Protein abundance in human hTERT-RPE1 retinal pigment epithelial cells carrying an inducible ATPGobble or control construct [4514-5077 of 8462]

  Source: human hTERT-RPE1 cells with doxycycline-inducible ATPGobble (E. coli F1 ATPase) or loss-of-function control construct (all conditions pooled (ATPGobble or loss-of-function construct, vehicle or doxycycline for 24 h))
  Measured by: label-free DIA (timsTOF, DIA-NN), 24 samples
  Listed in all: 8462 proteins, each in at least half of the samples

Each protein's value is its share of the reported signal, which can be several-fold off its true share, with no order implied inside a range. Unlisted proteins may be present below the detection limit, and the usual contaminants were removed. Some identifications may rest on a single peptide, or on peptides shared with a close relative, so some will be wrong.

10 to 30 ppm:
Alanine--tRNA ligase, mitochondrial (AARS2); Alpha-aminoadipic semialdehyde synthase, mitochondrial (AASS); ATP-binding cassette sub-family B member 6 (ABCB6); Iron-sulfur clusters transporter ABCB7, mitochondrial (ABCB7); Alpha/beta hydrolase domain-containing protein 17B (ABHD17B); Actin-binding LIM protein 1 (ABLIM1); Acyl-CoA-binding domain-containing protein 7 (ACBD7); Lysophosphatidic acid phosphatase type 6 (ACP6); Medium-chain acyl-CoA ligase ACSF2, mitochondrial (ACSF2); Acetyl-coenzyme A synthetase, cytoplasmic (ACSS2); Beta-centractin (ACTR1B); Adenosine deaminase (ADA); AF4/FMR2 family member 4 (AFF4); Protein argonaute-1 (AGO1); 1-acyl-sn-glycerol-3-phosphate acyltransferase gamma (AGPAT3); Adenylate kinase 4, mitochondrial (AK4); A-kinase anchor protein 8-like (AKAP8L); Fructose-bisphosphate aldolase C (ALDOC); Alpha-1,2-mannosyltransferase ALG9 (ALG9); RNA demethylase ALKBH5 (ALKBH5).
E3 ubiquitin-protein ligase AMFR (AMFR); Anaphase-promoting complex subunit 2 (ANAPC2); Ankyrin-2 (ANK2); Ankyrin repeat and IBR domain-containing protein 1 (ANKIB1); Ankyrin repeat domain-containing protein 27 (ANKRD27); AP-4 complex subunit beta-1 (AP4B1); MICOS complex subunit MIC27 (APOOL); Rho GTPase-activating protein 10 (ARHGAP10); Rho GTPase-activating protein 22 (ARHGAP22); Rho GTPase-activating protein 39 (ARHGAP39); Rho GTPase-activating protein 5 (ARHGAP5); Rho guanine nucleotide exchange factor 11 (ARHGEF11); Rho guanine nucleotide exchange factor 17 (ARHGEF17); Rho guanine nucleotide exchange factor 40 (ARHGEF40); AT-rich interactive domain-containing protein 2 (ARID2); AT-rich interactive domain-containing protein 4B (ARID4B); E3 ubiquitin-protein ligase ARIH2 (ARIH2); Protein ARK2N (ARK2N); Armadillo repeat-containing protein 10 (ARMC10); Arsenite methyltransferase (AS3MT).
ATPase family AAA domain-containing protein 2 (ATAD2); Activating transcription factor 7-interacting protein 1 (ATF7IP); Autophagy-related protein 101 (ATG101); Autophagy-related protein 16-1 (ATG16L1); Autophagy-related protein 2 homolog B (ATG2B); Plasma membrane calcium-transporting ATPase 2 (ATP2B2); Renin receptor (ATP6AP2); V-type proton ATPase 116 kDa subunit a 2 (ATP6V0A2); V-type proton ATPase subunit d 2 (ATP6V0D2); Phospholipid-transporting ATPase IC (ATP8B1); Ataxin-1 (ATXN1); Ataxin-7-like protein 3B (ATXN7L3B); Beta-1,4-galactosyltransferase 5 (B4GALT5); BAG family molecular chaperone regulator 4 (BAG4); Basal cell adhesion molecule (BCAM); B-cell receptor-associated protein 29 (BCAP29); B-cell CLL/lymphoma 9-like protein (BCL9L); D-beta-hydroxybutyrate dehydrogenase, mitochondrial (BDH1); Protein bicaudal C homolog 1 (BICC1); RecQ-like DNA helicase BLM (BLM).
Biogenesis of lysosome-related organelles complex 1 subunit 1 (BLOC1S1); Bridge-like lipid transfer protein family member 2 (BLTP2); Bridge-like lipid transfer protein family member 3B (BLTP3B); BCL2/adenovirus E1B 19 kDa protein-interacting protein 2 (BNIP2); Biorientation of chromosomes in cell division protein 1 (BOD1); BLOC-1-related complex subunit 5 (BORCS5); BLOC-1-related complex subunit 6 (BORCS6); Bisphosphoglycerate mutase (BPGM); Nucleosome-remodeling factor subunit BPTF (BPTF); Bromodomain-containing protein 2 (BRD2); Bromodomain-containing protein 8 (BRD8); BTB/POZ domain-containing protein 2 (BTBD2); Butyrophilin subfamily 2 member A1 (BTN2A1); Mitotic checkpoint serine/threonine-protein kinase BUB1 beta (BUB1B); 18S rRNA (guanine-N(7))-methyltransferase (BUD23); Uncharacterized protein C14orf119 (C14orf119); UPF0235 protein C15orf40 (C15orf40); UPF0688 protein C1orf174 (C1orf174); Uncharacterized protein C3orf38 (C3orf38); UPF0489 protein C5orf22 (C5orf22).
Calcium-binding protein 39-like (CAB39L); Calcium-binding and coiled-coil domain-containing protein 1 (CALCOCO1); Calcium/calmodulin-dependent protein kinase type IV (CAMK4); Cullin-associated NEDD8-dissociated protein 2 (CAND2); Calpain-7 (CAPN7); Caspase recruitment domain-containing protein 19 (CARD19); F-actin-uncapping protein LRRC16A (CARMIL1); Probable cysteine--tRNA ligase, mitochondrial (CARS2); Protein CASC3 (CASC3); Caspase-8 (CASP8); E3 ubiquitin-protein ligase CBL-B (CBLB); Collagen and calcium-binding EGF domain-containing protein 1 (CCBE1); Coiled-coil domain-containing protein 12 (CCDC12); Coiled-coil domain-containing protein 14 (CCDC14); Coiled-coil domain-containing protein 85C (CCDC85C); Cerebral cavernous malformations 2 protein (CCM2); Cyclin-T1 (CCNT1); CD320 antigen (CD320); Lymphocyte function-associated antigen 3 (CD58); CD99 antigen-like protein 2 (CD99L2).
Cell division cycle protein 20 homolog (CDC20); Threonylcarbamoyladenosine tRNA methylthiotransferase (CDKAL1); Cyclin-dependent kinase inhibitor 1 (CDKN1A); Cyclin-dependent kinase inhibitor 3 (CDKN3); Cerebellar degeneration-related protein 2-like (CDR2L); Cadherin EGF LAG seven-pass G-type receptor 1 (CELSR1); Centrosomal protein of 170 kDa protein B (CEP170B); Centrosome-associated protein CEP250 (CEP250); Centrosomal protein 43 (CEP43); Chromatin assembly factor 1 subunit B (CHAF1B); MICOS complex subunit MIC25 (CHCHD6); Rab proteins geranylgeranyltransferase component A 2 (CHML); Chloride channel CLIC-like protein 1 (CLCC1); Polyribonucleotide 5'-hydroxyl-kinase Clp1 (CLP1); Carboxymethylenebutenolidase homolog (CMBL); CB1 cannabinoid receptor-interacting protein 1 (CNRIP1); Collagen alpha-1(VI) chain (COL6A1); Cytochrome c oxidase assembly protein COX19 (COX19); Cytoplasmic polyadenylation element-binding protein 4 (CPEB4); Protein cereblon (CRBN).
Peroxisomal carnitine O-octanoyltransferase (CROT); Lambda-crystallin homolog (CRYL1); CBP80/20-dependent translation initiation factor (CTIF); RNA polymerase-associated protein CTR9 homolog (CTR9); Copper homeostasis protein cutC homolog (CUTC); Pre-mRNA-splicing factor CWC22 homolog (CWC22); CXXC-type zinc finger protein 1 (CXXC1); NADH-cytochrome b5 reductase 1 (CYB5R1); Cytochrome b-245 chaperone 1 (CYBC1); Death domain-associated protein 6 (DAXX); Lipoamide acyltransferase component of branched-chain alpha-keto acid dehydrogenase complex, mitochondrial (DBT); Dephospho-CoA kinase domain-containing protein (DCAKD); DET1- and DDB1-associated protein 1 (DDA1); Discoidin domain-containing receptor 2 (DDR2); Probable ATP-dependent RNA helicase DDX52 (DDX52); Derlin-2 (DERL2); Short-chain dehydrogenase/reductase 3 (DHRS3); Dehydrogenase/reductase SDR family member 4 (DHRS4); Dehydrogenase/reductase SDR family member 7B (DHRS7B); Polyprenol dehydrogenase (DHRSX).
Probable ATP-dependent RNA helicase DHX37 (DHX37); Protein diaphanous homolog 2 (DIAPH2); DNA methyltransferase 1-associated protein 1 (DMAP1); DmX-like protein 2 (DMXL2); DnaJ homolog subfamily B member 12 (DNAJB12); DnaJ homolog subfamily C member 17 (DNAJC17); DnaJ homolog subfamily C member 21 (DNAJC21); Docking protein 1 (DOK1); Protein DPCD (DPCD); Diphthine methyl ester synthase (DPH5); Protein C-mannosyl-transferase DPY19L1 (DPY19L1); Dihydropyrimidinase-related protein 4 (DPYSL4); Kinetochore-associated protein DSN1 homolog (DSN1); tRNA-dihydrouridine(47) synthase [NAD(P)(+)]-like (DUS3L); Segment polarity protein dishevelled homolog DVL-3 (DVL3); Dymeclin (DYM); Enoyl-CoA delta isomerase 1, mitochondrial (ECI1); Protein ECT2 (ECT2); Very long chain fatty acid elongase 5 (ELOVL5); Elongator complex protein 4 (ELP4).
Elongator complex protein 5 (ELP5); Elongator complex protein 6 (ELP6); Embigin (EMB); ER membrane protein complex subunit 9 (EMC9); Echinoderm microtubule-associated protein-like 1 (EML1); Endonuclease domain-containing 1 protein (ENDOD1); Band 4.1-like protein 5 (EPB41L5); Ephrin type-A receptor 5 (EPHA5); Ephrin type-B receptor 4 (EPHB4); Epsin-2 (EPN2); GTPase Era, mitochondrial (ERAL1); ETS domain-containing transcription factor ERF (ERF); Endoplasmic reticulum lectin 1 (ERLEC1); Ecotropic viral integration site 5 protein homolog (EVI5); Nuclease EXOG, mitochondrial (EXOG); Exostosin-2 (EXT2); Exostosin-like 2 (EXTL2); Histone-lysine N-methyltransferase EZH2 (EZH2); Junctional adhesion molecule A (F11R); Protein FAM133B (FAM133B/FAM133A).
Glycosaminoglycan xylosylkinase (FAM20B); Fanconi anemia group I protein (FANCI); Prolyl endopeptidase FAP (FAP); Protocadherin Fat 1 (FAT1); F-box/WD repeat-containing protein 11 (FBXW11); F-box/WD repeat-containing protein 4 (FBXW4); F-box/WD repeat-containing protein 8 (FBXW8); Acidic fibroblast growth factor intracellular-binding protein (FIBP); Fidgetin-like protein 1 (FIGNL1); Peptidyl-prolyl cis-trans isomerase FKBP11 (FKBP11); Formin-like protein 3 (FMNL3); Folylpolyglutamate synthase, mitochondrial (FPGS); FERM domain-containing protein 8 (FRMD8); GDP-fucose protein O-fucosyltransferase 4 (FUT11); N-acetylgalactosamine kinase (GALK2); Polypeptide N-acetylgalactosaminyltransferase 10 (GALNT10); Gigaxonin (GAN); Glutamyl-tRNA(Gln) amidotransferase subunit C, mitochondrial (GATC); Ganglioside-induced differentiation-associated protein 2 (GDAP2); Vitamin K-dependent gamma-carboxylase (GGCX).
Geranylgeranyl pyrophosphate synthase (GGPS1); GH3 domain-containing protein (GHDC); Glycosyltransferase 8 domain-containing protein 1 (GLT8D1); Glutamine synthetase (GLUL); Guanine nucleotide-binding protein subunit alpha-14 (GNA14); Dihydroxyacetone phosphate acyltransferase (GNPAT); G patch domain-containing protein 8 (GPATCH8); General transcription factor IIH subunit 5 (GTF2H5); General transcription factor 3C polypeptide 1 (GTF3C1); General transcription factor 3C polypeptide 2 (GTF3C2); GTP-binding protein 10 (GTPBP10); GDH/6PGL endoplasmic bifunctional protein (H6PD); Intracellular hyaluronan-binding protein 4 (HABP4); HAUS augmin-like complex subunit 4 (HAUS4); HEAT repeat-containing protein 5B (HEATR5B); HEAT repeat-containing protein 6 (HEATR6); Lymphoid-specific helicase (HELLS); E3 ubiquitin-protein ligase HERC2 (HERC2); Adenosine 5'-monophosphoramidase HINT3 (HINT3); Helicase-like transcription factor (HLTF).
BLOC-2 complex member HPS3 (HPS3); HCLS1-binding protein 3 (HS1BP3); Heparan sulfate 2-O-sulfotransferase 1 (HS2ST1); Estradiol 17-beta-dehydrogenase 11 (HSD17B11); Inactive hydroxysteroid dehydrogenase-like protein 1 (HSDL1); Putative heat shock protein HSP 90-beta-3 (HSP90AB3P); Heat shock protein beta-7 (HSPB7); DNA-binding protein inhibitor ID-1 (ID1); Immunoglobulin superfamily member 8 (IGSF8); Protein IMPACT (IMPACT); Inner centromere protein (INCENP); SOSS complex subunit C (INIP); Inositol polyphosphate 4-phosphatase type II (INPP4B); Integrator complex subunit 1 (INTS1); Integrator complex subunit 2 (INTS2); Integrator complex subunit 5 (INTS5); Integrator complex subunit 8 (INTS8); Importin-13 (IPO13); IQCJ-SCHIP1 readthrough transcript protein (IQCJ-SCHIP1/SCHIP1); Interferon regulatory factor 2-binding protein 2 (IRF2BP2).
Interferon regulatory factor 9 (IRF9); Insulin receptor substrate 2 (IRS2); Iron-sulfur cluster assembly 2 homolog, mitochondrial (ISCA2); Transcription factor JunB (JUNB); Histone acetyltransferase KAT7 (KAT7); BTB/POZ domain-containing protein KCTD3 (KCTD3); BTB/POZ domain-containing protein KCTD5 (KCTD5); Lysine-specific demethylase 4B (KDM4B); Kinase D-interacting substrate of 220 kDa (KIDINS220); Kinesin-like protein KIF13A (KIF13A); Kinesin-like protein KIF1C (KIF1C); Kinesin-like protein KIF21A (KIF21A); Kinesin-like protein KIF22 (KIF22); Kinesin-like protein KIF3A (KIF3A); Kinesin light chain 4 (KLC4); Kelch-like protein 11 (KLHL11); Kelch-like protein 13 (KLHL13); La-related protein 6 (LARP6); tRNA wybutosine-synthesizing protein 4 (LCMT2); Low-density lipoprotein receptor (LDLR).
DNA ligase 4 (LIG4); Lysophospholipid acyltransferase LPCAT4 (LPCAT4); Volume-regulated anion channel subunit LRRC8C (LRRC8C); Lysophospholipase-like protein 1 (LYPLAL1); LysM and putative peptidoglycan-binding domain-containing protein 2 (LYSMD2); Leucine-zipper-like transcriptional regulator 1 (LZTR1); Endoplasmic reticulum mannosyl-oligosaccharide 1,2-alpha-mannosidase (MAN1B1); Mitogen-activated protein kinase kinase kinase 7 (MAP3K7); Mitogen-activated protein kinase kinase kinase kinase 3 (MAP4K3); E3 ubiquitin-protein ligase MARCHF5 (MARCHF5); MAP/microtubule affinity-regulating kinase 3 (MARK3); Microtubule-associated serine/threonine-protein kinase 4 (MAST4); Serine/threonine-protein kinase greatwall (MASTL); Protein max (MAX); Muscleblind-like protein 2 (MBNL2); Mediator of DNA damage checkpoint protein 1 (MDC1); Mediator of RNA polymerase II transcription subunit 1 (MED1); Mediator of RNA polymerase II transcription subunit 18 (MED18); Mediator of RNA polymerase II transcription subunit 22 (MED22); N(6)-adenosine-methyltransferase non-catalytic subunit METTL14 (METTL14).
rRNA N(6)-adenosine-methyltransferase METTL5 (METTL5); Mitofusin-1 (MFN1); E3 ubiquitin-protein ligase MIB1 (MIB1); GATOR2 complex protein MIOS (MIOS); Protein MIS12 homolog (MIS12); Protein ENL (MLLT1); Protein MMS22-like (MMS22L); CDK-activating kinase assembly factor MAT1 (MNAT1); Adenylyltransferase and sulfurtransferase MOCS3 (MOCS3); ATPase MORC2 (MORC2); Mortality factor 4-like protein 2 (MORF4L2); M-phase phosphoprotein 6 (MPHOSPH6); Ras-related protein M-Ras (MRAS); MRG/MORF4L-binding protein (MRGBP); Large ribosomal subunit protein bL20m (MRPL20); Large ribosomal subunit protein bL33m (MRPL33); Large ribosomal subunit protein mL51 (MRPL51); Large ribosomal subunit protein mL54 (MRPL54); Small ribosomal subunit protein mS33 (MRPS33); Methionine-R-sulfoxide reductase B3 (MSRB3).
NADH-ubiquinone oxidoreductase chain 1 (MT-ND1); Metastasis-associated protein MTA3 (MTA3); Phosphatidylinositol-3-phosphate phosphatase MTMR1 (MTMR1); Myotubularin-related protein 10 (MTMR10); Myotubularin-related protein 12 (MTMR12); Phosphatidylinositol-3,5-bisphosphate 3-phosphatase MTMR14 (MTMR14); Methionine synthase reductase (MTRR); Mevalonate kinase (MVK); NAD kinase 2, mitochondrial (NADK2); Glutamine-dependent NAD(+) synthetase (NADSYN1); NBPF family member NBPF26 (NBPF26); NADH dehydrogenase [ubiquinone] 1 alpha subcomplex subunit 7 (NDUFA7); NADH dehydrogenase [ubiquinone] 1 alpha subcomplex assembly factor 2 (NDUFAF2); NADH dehydrogenase [ubiquinone] 1 beta subcomplex subunit 6 (NDUFB6); NADH dehydrogenase [ubiquinone] 1 beta subcomplex subunit 8, mitochondrial (NDUFB8); NADH dehydrogenase [ubiquinone] iron-sulfur protein 4, mitochondrial (NDUFS4); Cysteine desulfurase (NFS1); Protein Niban 1 (NIBAN1); Nipped-B-like protein (NIPBL); NLR family member X1 (NLRX1).
Nucleoside diphosphate kinase, mitochondrial (NME4); NmrA-like family domain-containing protein 1 (NMRAL1); Neurogenic locus notch homolog protein 3 (NOTCH3); Neuroplastin (NPTN); Nuclear respiratory factor 1 (NRF1); Non-structural maintenance of chromosomes element 1 homolog (NSMCE1); Non-structural maintenance of chromosomes element 4 homolog A (NSMCE4A); Endonuclease III-like protein 1 (NTHL1); NAD-capped RNA hydrolase NUDT12 (NUDT12); Nuclear valosin-containing protein-like (NVL); 2'-5'-oligoadenylate synthase 3 (OAS3); Protein odr-4 homolog (ODR4); Origin recognition complex subunit 5 (ORC5); Origin recognition complex subunit 6 (ORC6); Oxysterol-binding protein-related protein 2 (OSBPL2); Ubiquitin thioesterase otulin (OTULIN); Oxidation resistance protein 1 (OXR1); Membrane progestin receptor alpha (PAQR7); Partitioning defective 3 homolog (PARD3); Protein mono-ADP-ribosyltransferase PARP12 (PARP12).
Pre-B-cell leukemia transcription factor-interacting protein 1 (PBXIP1); Pyruvate carboxylase, mitochondrial (PC); Poly(rC)-binding protein 4 (PCBP4); Polycomb group RING finger protein 2 (PCGF2); Prenylcysteine oxidase 1-like (PCYOX1L); Programmed cell death protein 2-like (PDCD2L); Retinal rod rhodopsin-sensitive cGMP 3',5'-cyclic phosphodiesterase subunit delta (PDE6D); 3-phosphoinositide-dependent protein kinase 1 (PDPK1); Inactive tyrosine-protein kinase PEAK1 (PEAK1); Peroxisomal ATPase PEX1 (PEX1); Peroxisomal biogenesis factor 3 (PEX3); Peroxisomal targeting signal 1 receptor (PEX5); 6-phosphofructo-2-kinase/fructose-2,6-bisphosphatase 2 (PFKFB2); 6-phosphofructo-2-kinase/fructose-2,6-bisphosphatase 4 (PFKFB4); PiggyBac transposable element-derived protein 3 (PGBD3); Phosphatase and actin regulator 4 (PHACTR4); Phosphorylase b kinase regulatory subunit beta (PHKB); E3 SUMO-protein ligase PIAS2 (PIAS2); Cytosolic phospholipase A2 (PLA2G4A); 1-phosphatidylinositol 4,5-bisphosphate phosphodiesterase beta-4 (PLCB4).
Pleckstrin homology domain-containing family F member 2 (PLEKHF2); Phospholipid scramblase 3 (PLSCR3); Plexin-D1 (PLXND1); Paraneoplastic antigen Ma1 (PNMA1); Patatin-like phospholipase domain-containing protein 6 (PNPLA6); DNA polymerase epsilon catalytic subunit A (POLE); DNA polymerase epsilon subunit 4 (POLE4); DNA-directed RNA polymerase I subunit RPA43 (POLR1F); DNA-directed RNA polymerase II subunit RPB11-a (POLR2J/POLR2J3); DNA-directed RNA polymerase III subunit RPC4 (POLR3D); Proteasome maturation protein (POMP); Ribonuclease P protein subunit p29 (POP4); Suppressor of SWI4 1 homolog (PPAN); Pancreatic progenitor cell differentiation and proliferation factor (PPDPF); Serine/threonine-protein phosphatase 1 regulatory subunit 10 (PPP1R10); Serine/threonine-protein phosphatase 2A 55 kDa regulatory subunit B delta isoform (PPP2R2D); Serine/threonine-protein phosphatase 2A 56 kDa regulatory subunit beta isoform (PPP2R5B); Serine/threonine-protein phosphatase 2B catalytic subunit gamma isoform (PPP3CC); 5'-AMP-activated protein kinase subunit beta-1 (PRKAB1); cAMP-dependent protein kinase type II-beta regulatory subunit (PRKAR2B).
Protein kinase C epsilon type (PRKCE); Serine/threonine-protein kinase D1 (PRKD1); Serine/threonine-protein kinase D2 (PRKD2); Protein prune homolog 2 (PRUNE2); Peroxiredoxin-like 2C (PRXL2C); PH and SEC7 domain-containing protein 3 (PSD3); Proteasome assembly chaperone 4 (PSMG4); Tyrosine-protein phosphatase non-receptor type 2 (PTPN2); Pentraxin-related protein PTX3 (PTX3); PWWP domain-containing DNA repair factor 3A (PWWP3A); Rab9 effector protein with kelch motifs (RABEPK); Rab GTPase-activating protein 1-like (RABGAP1L); E3 ubiquitin-protein ligase RAD18 (RAD18); Ras-related protein Rap-2c (RAP2C); Ras GTPase-activating protein 2 (RASA2); Ras GTPase-activating protein nGAP (RASAL2); E3 ubiquitin-protein ligase RBBP6 (RBBP6); Putative RNA-binding protein 15B (RBM15B); Probable RNA-binding protein 19 (RBM19); RNA-binding protein 4B (RBM4B).
RNA-binding protein 6 (RBM6); Recombining binding protein suppressor of hairless (RBPJ); Retinol dehydrogenase 10 (RDH10); RELT-like protein 1 (RELL1); Man(5)GlcNAc(2)-PP-dolichol translocation protein RFT1 (RFT1); Ral guanine nucleotide dissociation stimulator-like 2 (RGL2); Mitochondrial Rho GTPase 1 (RHOT1); Antiviral innate immune response receptor RIG-I (RIGI); RILP-like protein 1 (RILPL1); RecQ-mediated genome instability protein 2 (RMI2); E3 ubiquitin-protein transferase RMND5A (RMND5A); Ribonuclease H2 subunit B (RNASEH2B); RING finger protein 11 (RNF11); E3 ubiquitin-protein ligase RNF185 (RNF185); E3 ubiquitin-protein ligase RNF31 (RNF31); Ribosomal protein eL42-like (RPL36AL); Ribonuclease P protein subunit p14 (RPP14); Ribosomal protein S6 kinase alpha-4 (RPS6KA4); Ribosomal protein S6 kinase beta-1 (RPS6KB1); NAD(P)H oxidoreductase RTN4IP1, mitochondrial (RTN4IP1).
Protein RUFY3 (RUFY3); RUS family member 1 (RUSF1); Protein Smaug homolog 1 (SAMD4A); SAM and SH3 domain-containing protein 1 (SASH1); Protein SDA1 homolog (SDAD1); Protein sel-1 homolog 1 (SEL1L); Selenoprotein H (SELENOH); O-phosphoseryl-tRNA(Sec) selenium transferase (SEPSECS); Small EDRK-rich factor 2 (SERF2); Sphingosine-1-phosphate phosphatase 1 (SGPP1); SH3 domain-binding protein 5-like (SH3BP5L); Sharpin (SHARPIN); SH3KBP1-binding protein 1 (SHKBP1); Protein Shroom3 (SHROOM3); NAD-dependent protein deacetylase sirtuin-1 (SIRT1); Monocarboxylate transporter 2 (SLC16A7); Long-chain fatty acid transport protein 1 (SLC27A1); UDP-galactose translocator (SLC35A2); Solute carrier family 35 member F6 (SLC35F6); Anion exchange protein 2 (SLC4A2).
Sodium/myo-inositol cotransporter (SLC5A3); Essential MCU regulator, mitochondrial (SMDT1); Nonsense-mediated mRNA decay factor SMG5 (SMG5); Protein-lysine N-methyltransferase SMYD4 (SMYD4); Sorting nexin-11 (SNX11); Sorting nexin-14 (SNX14); Sorting nexin-15 (SNX15); Sperm-associated antigen 1 (SPAG1); Maspardin (SPG21); Protein spire homolog 1 (SPIRE1); Protein spinster homolog 1 (SPNS1); Testican-1 (SPOCK1); Serum response factor-binding protein 1 (SRFBP1); Starch-binding domain-containing protein 1 (STBD1); Serine/threonine-protein kinase STK11 (STK11); Serine/threonine-protein kinase 25 (STK25); Striatin-interacting protein 2 (STRIP2); Syntaxin-2 (STX2); Syntaxin-6 (STX6); SUN domain-containing protein 1 (SUN1).
Rho GTPase-activating protein SYDE1 (SYDE1); Synaptojanin-1 (SYNJ1); Synergin gamma (SYNRG); TGF-beta-activated kinase 1 and MAP3K7-binding protein 2 (TAB2); Transforming acidic coiled-coil-containing protein 2 (TACC2); Transcription initiation factor TFIID subunit 7 (TAF7); Antigen peptide transporter 1 (TAP1); Antigen peptide transporter 2 (TAP2); RISC-loading complex subunit TARBP2 (TARBP2); TBC1 domain family member 8B (TBC1D8B); Transcription factor 20 (TCF20); Transcription factor 7-like 2 (TCF7L2); Tyrosyl-DNA phosphodiesterase 1 (TDP1); Tyrosyl-DNA phosphodiesterase 2 (TDP2); Tudor domain-containing protein 7 (TDRD7); Teneurin-3 (TENM3); Dimethyladenosine transferase 1, mitochondrial (TFB1M); Dimethyladenosine transferase 2, mitochondrial (TFB2M); Tuftelin-interacting protein 11 (TFIP11); Protein THEM6 (THEM6).
Transducin-like enhancer protein 3 (TLE3); Transmembrane 9 superfamily member 1 (TM9SF1); Transmembrane emp24 domain-containing protein 1 (TMED1); Transmembrane protein 11, mitochondrial (TMEM11); Transmembrane protein 237 (TMEM237); Transmembrane protein 41B (TMEM41B); Tumor necrosis factor alpha-induced protein 2 (TNFAIP2); Tumor necrosis factor alpha-induced protein 8 (TNFAIP8); Tumor necrosis factor receptor superfamily member 12A (TNFRSF12A); TRAF-type zinc finger domain-containing protein 1 (TRAFD1); Trafficking protein particle complex subunit 12 (TRAPPC12); Trafficking protein particle complex subunit 13 (TRAPPC13); Trafficking protein particle complex subunit 2 (TRAPPC2/TRAPPC2B); Tripartite motif-containing protein 16 (TRIM16); E3 ubiquitin-protein ligase TRIM22 (TRIM22); E3 ubiquitin-protein ligase TRIM38 (TRIM38); E3 ubiquitin-protein ligase TRIM4 (TRIM4); tRNA (uracil-5-)-methyltransferase homolog A (TRMT2A); TSC22 domain family protein 3 (TSC22D3); Tetraspanin-6 (TSPAN6).
Tetratricopeptide repeat protein 12 (TTC12); Tetratricopeptide repeat protein 39C (TTC39C); Tetratricopeptide repeat protein 4 (TTC4); Tetratricopeptide repeat protein 7A (TTC7A); TELO2-interacting protein 2 (TTI2); Tubulin--tyrosine ligase (TTL); Alpha-tocopherol transfer protein-like (TTPAL); Golgi apparatus membrane protein TVP23 homolog B (TVP23B); Twisted gastrulation protein homolog 1 (TWSG1); Thioredoxin reductase 2, mitochondrial (TXNRD2); tRNA wybutosine-synthesizing protein 3 homolog (TYW3); Ubiquitin-associated domain-containing protein 1 (UBAC1); Ubiquitin-conjugating enzyme E2 E1 (UBE2E1); Ubiquitin-like protein 7 (UBL7); RING finger protein 37 (UBOX5); E3 ubiquitin-protein ligase UBR2 (UBR2); Regulator of nonsense transcripts 3B (UPF3B); Ubiquinol-cytochrome c reductase complex assembly factor 2 (UQCC2); Nucleolar pre-ribosomal-associated protein 1 (URB1); Up-regulator of cell proliferation (URGCP).
Ubiquitin carboxyl-terminal hydrolase 19 (USP19); Ubiquitin carboxyl-terminal hydrolase 25 (USP25); Ubiquitin carboxyl-terminal hydrolase 28 (USP28); Ubiquitin carboxyl-terminal hydrolase 36 (USP36); U3 small nucleolar RNA-associated protein 6 homolog (UTP6); UDP-glucuronic acid decarboxylase 1 (UXS1); Ventricular zone-expressed PH domain-containing protein homolog 1 (VEPH1); Protein virilizer homolog (VIRMA); Vitamin K epoxide reductase complex subunit 1-like protein 1 (VKORC1L1); Vacuole membrane protein 1 (VMP1); Vacuolar protein sorting-associated protein 41 homolog (VPS41); Vacuolar protein sorting-associated protein 8 homolog (VPS8); von Willebrand factor A domain-containing protein 8 (VWA8); WW domain-binding protein 4 (WBP4); WD repeat-containing protein 20 (WDR20); WD repeat-containing protein 37 (WDR37); WD repeat-containing protein 41 (WDR41); WD repeat domain phosphoinositide-interacting protein 3 (WDR45B); WD repeat-containing protein 54 (WDR54); WD repeat-containing protein 55 (WDR55).
WD repeat-containing protein 62 (WDR62); WD repeat-containing protein 76 (WDR76); Protein Wiz (WIZ); WD repeat and SOCS box-containing protein 2 (WSB2); Protein WWC2 (WWC2); Xylulose kinase (XYLB); YEATS domain-containing protein 4 (YEATS4); ATP-dependent zinc metalloprotease YME1L1 (YME1L1); YTH domain-containing family protein 1 (YTHDF1); Transcriptional regulator Kaiso (ZBTB33); Protein archease (ZBTB8OS); Zinc finger C2HC domain-containing protein 1A (ZC2HC1A); Zinc finger CCCH domain-containing protein 13 (ZC3H13); Palmitoyltransferase ZDHHC5 (ZDHHC5); AN1-type zinc finger protein 1 (ZFAND1); Zinc finger FYVE domain-containing protein 1 (ZFYVE1); Zinc finger FYVE domain-containing protein 16 (ZFYVE16); Abscission/NoCut checkpoint regulator (ZFYVE19); Zinc finger MYM-type protein 3 (ZMYM3); Zinc finger protein 330 (ZNF330).
Zinc finger protein 346 (ZNF346); Zinc finger protein 593 (ZNF593); NFX1-type zinc finger-containing protein 1 (ZNFX1); Zinc finger SWIM domain-containing protein 8 (ZSWIM8).